## 21-Hydroxypregnenolone disulfate

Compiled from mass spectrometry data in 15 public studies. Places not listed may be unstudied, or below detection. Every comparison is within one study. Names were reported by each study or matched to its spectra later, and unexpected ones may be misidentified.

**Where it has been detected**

* blood plasma (Homo sapiens)	11 studies
* blood serum (Homo sapiens)	3 studies
* urine (Homo sapiens)	2 studies
* blood serum (Homo sapiens with Plasmodium falciparum)	1 study
* liver (Homo sapiens)	1 study
* feces (microbial community with Homo sapiens)	1 study

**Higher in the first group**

* Plasmodium falciparum malaria vs before infection — serum of children — 2.8-fold (n=99)